Title: USP3 (Ubiquitin carboxyl-terminal hydrolase 3), Homo sapiens (entries 1 to 182 of 364)

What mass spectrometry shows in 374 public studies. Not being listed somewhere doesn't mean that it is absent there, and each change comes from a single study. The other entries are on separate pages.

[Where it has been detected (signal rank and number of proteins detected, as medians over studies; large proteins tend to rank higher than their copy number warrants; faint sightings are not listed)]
head and neck squamous cell carcinoma tumor; #720 of 9200 (1 study)
KBM-7 cells; #1500 of 7500 (1 study)
intermediate monocytes; #1100 of 4100 (1 study)
endothelial colony forming cells; #1900 of 8300 (1 study)
colon cancer cells; #1600 of 6100 (1 study)
NALM-6 cells; #2000 of 8100 (1 study)
A549 cells (Homo sapiens with Human adenovirus C serotype 5); #1900 of 5600 (1 study)
A549 cells (Homo sapiens with Simian adenovirus Y25 with Severe acute respiratory syndrome coronavirus 2); #2100 of 6400 (1 study)
UM-UC-3 cells; #1700 of 4100 (2 studies, 1400 to 2000)
MEL202 R625G-DEG cells; #2400 of 7900 (1 study)
SK-MEL-28 cells; #2800 of 11000 (1 study)
umbilical vein endothelial cells; #2200 of 6500 (1 study)
EBC-1 cells; #2400 of 7100 (1 study)
KM12L4a cells; #2200 of 5600 (1 study)
Merkel cell carcinoma xenograft tumor (Homo sapiens with Mus musculus); #3000 of 11000 (1 study)
RKO cells; #2500 of 7100 (4 studies, 2100 to 3700)
lymphoma cell lines; #2900 of 9100 (1 study)
PANC-1 cells; #2600 of 7800 (3 studies, 1800 to 4500)
D283 Med cells; #3000 of 9600 (1 study)
HT-1080 cells; #2800 of 8200 (3 studies, 1900 to 3200)
JeKo-1 cells; #2300 of 5500 (1 study)
HT-29 cells; #2700 of 7500 (5 studies, 1700 to 3800)
RPMI-8226 cells; #2400 of 6200 (2 studies, 2300 to 2600)
monocytes; #2000 of 3900 (1 study)
HEK293T cells (Homo sapiens with Severe acute respiratory syndrome coronavirus 2); #2300 of 5200 (1 study)
memory T cells; #2400 of 5500 (1 study)
CD4+ T cells; #2900 of 7700 (2 studies, 2500 to 3300)
germinal vesicle oocytes; #2600 of 6000 (1 study)
A549-hACE2 cells; #2700 of 6700 (1 study)
cervical squamous cell carcinoma cells; #2700 of 6300 (1 study)
A549-hACE2 cells (Homo sapiens with Severe acute respiratory syndrome coronavirus 2); #2800 of 6700 (1 study)
NLF cells; #2000 of 3600 (1 study)
K562 cells; #2800 of 6900 (16 studies, middle half 2500 to 3600)
iPSC-derived dopaminergic neurons; #3200 of 8800 (1 study)
fibroblasts (Homo sapiens with Human betaherpesvirus 5); #2900 of 6900 (1 study)
LS180 cells; #3700 of 11000 (1 study)
SUM159PT cells; #2800 of 6400 (1 study)
U2OS cells; #2800 of 6500 (14 studies, middle half 2400 to 3200)
A549 cells; #2900 of 6900 (19 studies, middle half 2700 to 3300)
HL-60 cells; #2700 of 5900 (1 study)
T2 cells; #2400 of 4700 (1 study)
LS1034 cells; #3200 of 7900 (1 study)
A549 cells (Homo sapiens with Influenza B virus); #2600 of 5300 (1 study)
IGROV1 cells; #2600 of 5200 (1 study)
Jurkat cells; #3000 of 6800 (11 studies, middle half 2900 to 3400)
lung tumor; #3000 of 6800 (2 studies, 2500 to 3400)
neural stem cells; #3300 of 8400 (2 studies, 3000 to 3600)
SW620 cells; #3000 of 6700 (4 studies, 2200 to 4300)
HCT116 cells; #3000 of 6700 (19 studies, middle half 2600 to 3600)
2-cell embryo; #2800 of 6100 (1 study)
neural progenitor cells; #3100 of 7300 (3 studies, 2500 to 3300)
patient-derived tumoroids; #3000 of 6600 (1 study)
A549 cells (Homo sapiens with Influenza A virus); #3100 of 7100 (4 studies, 2400 to 3400)
ovarian clear cell carcinoma cells; #2900 of 6100 (1 study)
A549-ACE2 cells (Homo sapiens with Severe acute respiratory syndrome coronavirus 2); #2900 of 6000 (2 studies, 2700 to 3100)
blood neutrophils; #2500 of 4400 (4 studies, 2500 to 3100)
THP-1 macrophages; #2800 of 5500 (2 studies, 2400 to 3200)
A549-ACE2 cells; #2900 of 6000 (2 studies, 2400 to 3400)
SK-N-BE(2) cells; #3100 of 6600 (2 studies, 3000 to 3100)
neutrophils; #2200 of 3200 (3 studies, 1600 to 2800)
TEX cells; #3100 of 6800 (1 study)
NIH:OVCAR-3 cells; #2700 of 4900 (1 study)
urothelial cells; #3300 of 7500 (1 study)
SNU-C5 cells (Homo sapiens with Escherichia coli); #3700 of 9100 (1 study)
Flp-In T-REx 293 cells; #3500 of 8300 (1 study)
urothelial cells (Homo sapiens with BK polyomavirus); #3300 of 7500 (1 study)
22Rv1 cells; #3000 of 6000 (3 studies, 2400 to 5100)
MDA-MB-468 cells; #4000 of 11000 (1 study)
A673 cells; #3100 of 6300 (1 study)
RS4;11 cells; #3000 of 5800 (1 study)
HAP1 cells; #3300 of 7100 (9 studies, middle half 2600 to 4500)
SK-N-BE(2) cells (Homo sapiens with Human alphaherpesvirus 3); #2900 of 5600 (1 study)
naive T cells; #2900 of 5400 (1 study)
CD34+ hematopoietic stem/progenitor cells; #3300 of 7000 (1 study)
HPB-ALL cells; #2200 of 3200 (1 study)
U937 cells; #3000 of 5800 (5 studies, 1700 to 3600)
HCCLM3 cells; #3000 of 5800 (1 study)
KCNR cells; #3700 of 8700 (1 study)
NCI-H929 cells; #3700 of 8500 (1 study)
SNU-C5 cells; #3600 of 8000 (1 study)
peripheral blood AML blasts; #3000 of 5500 (1 study)
LS174T cells; #2800 of 4700 (2 studies, 1900 to 3600)
ES-2 cells; #2800 of 4800 (1 study)
cultured adipocytes; #3100 of 6000 (1 study)
neurons; #3100 of 5800 (1 study)
SD-1 cells; #3100 of 5700 (1 study)
embryoid bodies; #3500 of 7200 (1 study)
double-positive cells; #3100 of 5800 (1 study)
MAST109 cells; #3800 of 8700 (1 study)
KYSE-270 cells; #3700 of 8300 (1 study)
OVCAR-3 cells; #3800 of 8700 (2 studies, 3500 to 4100)
soleus muscle; #3100 of 5800 (1 study)
HD-MB03 cells; #2700 of 4300 (2 studies, 2100 to 3300)
MV4-11 cells; #3500 of 7000 (4 studies, 3400 to 4500)
AML blasts; #3100 of 5800 (2 studies, 3100 to 3200)
cultured cancer cells; #3800 of 8300 (1 study)
bladder cancer cell lines; #2900 of 4900 (1 study)
PSN1 cells; #3900 of 8900 (1 study)
Mast97 cells; #3900 of 8700 (1 study)
1321N1 cells; #4300 of 11000 (1 study)
VCaP cells; #3300 of 6300 (2 studies, 2500 to 4100)
renal proximal tubular epithelial cells (Homo sapiens with BK polyomavirus); #3600 of 7500 (1 study)
MCF7 and T47D cells; #3600 of 7400 (1 study)
iPSC-derived neural cells; #3900 of 8300 (1 study)
TIG-3 cells; #3500 of 6700 (1 study)
HaCaT cells; #3900 of 8400 (3 studies, 3800 to 4000)
renal proximal tubular epithelial cells; #3700 of 7500 (1 study)
ERα-CALUX cells; #2900 of 4700 (1 study)
SKOV3-IP1 cells; #3400 of 6300 (1 study)
MCF-7 cells; #3700 of 7300 (12 studies, middle half 2900 to 3900)
ovarian tumor; #4000 of 8900 (1 study)
OE33 cells; #3200 of 5500 (1 study)
A375 cells; #3600 of 7000 (4 studies, 3400 to 3800)
SK-MEL-147 cells; #3800 of 8000 (1 study)
LPS141 cells; #3500 of 6600 (1 study)
H441 cells; #3700 of 7600 (1 study)
K029A cells; #3400 of 6300 (1 study)
BT-474 cells; #3900 of 8000 (2 studies, 3600 to 4100)
HMy2.C1R cells; #3800 of 7700 (1 study)
A549-ACE2 cells (Homo sapiens with Severe acute respiratory syndrome-related coronavirus); #3300 of 5700 (1 study)
peripheral blood leukemia cells; #3300 of 5600 (2 studies, 3200 to 3300)
NCI-H1568 cells; #3700 of 7200 (1 study)
NB1 cells; #4000 of 8300 (2 studies)
SU.86.86 cells; #3900 of 7900 (1 study)
GP2d cells; #3400 of 6200 (1 study)
iPSC-derived microglia; #3500 of 6500 (1 study)
JJN-3 cells; #4000 of 8400 (1 study)
OCI-AML2 cells; #3400 of 6100 (1 study)
LM2 cells; #3800 of 7400 (1 study)
NT2-D1 cells; #3100 of 5000 (1 study)
gastric cancer cell lines; #3800 of 7500 (1 study)
THP-1 cells; #3500 of 6100 (5 studies, 2300 to 4000)
melanoma cells; #3800 of 7400 (1 study)
MOLM-13 cells; #3400 of 5800 (3 studies, 2300 to 4300)
KG-1 cells; #3500 of 6000 (1 study)
HEL92.1.7 cells; #3400 of 5800 (1 study)
H460 cells; #3600 of 6500 (1 study)
EA.hy926 cells; #4000 of 7900 (2 studies, 3300 to 4700)
KM12 cells; #3700 of 6700 (1 study)
SK-MEL-2 cells; #3700 of 6600 (1 study)
MelJuSo cells; #3700 of 6700 (1 study)
LNCaP AI cells; #3800 of 6700 (1 study)
AMO-1 cells; #3300 of 5300 (1 study)
SW1463 cells; #4300 of 8600 (1 study)
KM12SM cells; #3800 of 6700 (1 study)
MCF10A cells; #4100 of 7800 (2 studies, 4000 to 4200)
Hs 578T cells; #3400 of 5500 (1 study)
giant cell tumor of bone cells; #3900 of 7000 (1 study)
T cells; #3400 of 5300 (2 studies, 3100 to 3600)
Mono-Mac-6 cells; #3600 of 6000 (1 study)
SW480 cells; #4000 of 7400 (6 studies, 3200 to 5200)
Kasumi-1 cells; #3600 of 5900 (1 study)
Caco-2 cells (Homo sapiens with Severe acute respiratory syndrome coronavirus 2); #3700 of 6100 (2 studies, 3200 to 4200)
A431 cells; #4200 of 8000 (2 studies, 4100 to 4200)
AML cells; #3600 of 6000 (1 study)
Hep3B2.1-7 cells; #3800 of 6600 (1 study)
SCaBER cells; #3500 of 5400 (1 study)
osteosarcoma cells; #4000 of 7100 (1 study)
SIG-M5 cells; #3600 of 5800 (1 study)
RC-K8 cells; #4200 of 7800 (1 study)
Caco-2 cells; #4100 of 7400 (1 study)
HepG2 cells; #4300 of 7800 (11 studies, middle half 3600 to 4400)
EOL-1 cells; #3700 of 5900 (1 study)
RCC4 cells; #3900 of 6300 (1 study)
OCI-AML5 cells; #3700 of 5900 (1 study)
LP-1 cells; #4400 of 8100 (1 study)
peripheral blood mononuclear cells; #3800 of 6100 (4 studies, 2300 to 4300)
iPSC-derived neuronal cells; #4200 of 7600 (1 study)
PL-21 cells; #3700 of 5700 (1 study)
SH-SY5Y cells; #4600 of 8700 (7 studies, 3400 to 5800)
Calu-3 cells; #4200 of 7400 (2 studies, 4000 to 4500)
A2780 cells; #3400 of 4900 (1 study)
OV231 cells; #4200 of 7200 (1 study)
HCT-15 cells; #3600 of 5400 (1 study)
OPM-2 cells; #4400 of 8100 (1 study)
stem cell-derived cerebral organoids; #3700 of 5600 (1 study)
Calu-3 cells (Homo sapiens with Severe acute respiratory syndrome coronavirus 2); #4300 of 7500 (2 studies, 4000 to 4600)
U1 cells (Homo sapiens with Human immunodeficiency virus 1); #4000 of 6400 (1 study)
OV81.2 cells; #4200 of 7200 (1 study)
HEK293T cells; #4300 of 7500 (8 studies, middle half 4200 to 4600)
prostate cancer cells; #4900 of 9600 (1 study)
ME-1 cells; #3800 of 5800 (1 study)